Felis catus TUBA4A Tubulin alpha chain [A0A2I2UZ20]

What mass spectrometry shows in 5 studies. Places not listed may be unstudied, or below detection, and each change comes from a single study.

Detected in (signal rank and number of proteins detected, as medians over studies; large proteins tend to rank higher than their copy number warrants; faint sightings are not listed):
skeletal muscle; no. 41 of 2100 (1 study)
oocytes; no. 78 of 3200 (1 study)
connective tissue; no. 140 of 1800 (1 study)
brain; no. 140 of 1300 (1 study)
blood serum; no. 250 of 1600 (1 study)
adipose tissue; no. 160 of 350 (1 study)
renal cortex; no. 1100 of 2600 (1 study)
renal medulla; no. 1100 of 2400 (1 study)